MGLL monoglyceride lipase, Equus caballus

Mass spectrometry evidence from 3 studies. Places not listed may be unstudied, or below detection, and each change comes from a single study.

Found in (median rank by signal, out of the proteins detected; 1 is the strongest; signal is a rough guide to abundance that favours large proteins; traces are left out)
• left atrium	no. 1300 of 3800 (2 studies, 1100 to 1500)
• right ventricle	no. 1600 of 4600 (1 study)
• left ventricle	no. 1400 of 3600 (2 studies, 1200 to 1700)
• right atrium	no. 1600 of 3900 (2 studies, 1400 to 1900)
• myofibroblasts	no. 2000 of 3200 (1 study)